== MTTP (Microsomal triglyceride transfer protein large subunit), Sus scrofa ==

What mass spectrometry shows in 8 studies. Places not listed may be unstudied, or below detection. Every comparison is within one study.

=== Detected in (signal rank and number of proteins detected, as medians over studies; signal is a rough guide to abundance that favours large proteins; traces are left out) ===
jejunum: no. 22 of 1300 (1 study)
liver: no. 97 of 1500 (1 study)
jejunum: no. 150 of 3500 (1 study)
duodenum: no. 220 of 3500 (1 study)
liver: no. 240 of 3700 (2 studies, 160 to 330)
jejunum (Sus scrofa domesticus with Porcine epidemic diarrhea virus): no. 170 of 1300 (1 study)
ileum: no. 640 of 3300 (1 study)
stomach pylorus: no. 910 of 3000 (1 study)
distal colon: no. 2000 of 3200 (1 study)

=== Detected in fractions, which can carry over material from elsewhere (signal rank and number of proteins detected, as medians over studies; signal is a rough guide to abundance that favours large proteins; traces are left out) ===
liver, microsomes: no. 64 of 1000 (2 studies, 62 to 65)
liver, microsomes: no. 110 of 1600 (1 study)

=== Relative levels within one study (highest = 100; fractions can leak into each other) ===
jejunum 100, distal colon 41, proximal colon 38

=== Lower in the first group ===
PEDV infection vs uninfected control — jejunum of 7-day-old piglets — 7.1x (n=7)
postnatal day 7 vs adult — liver microsomes of Göttingen minipigs — 1.9x (n=4)
postnatal day 3 vs adult — liver microsomes of Göttingen minipigs — 2.8x (n=4)
postnatal day 1 vs adult — liver microsomes of Göttingen minipigs — 3.9x (n=4)
gestational day 108 vs adult — liver microsomes of Göttingen minipigs — 3x (n=4)

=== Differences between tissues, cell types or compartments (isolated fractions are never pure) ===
jejunum vs proximal colon — gastrointestinal mucus of adult pig — 2.7x higher (n=3)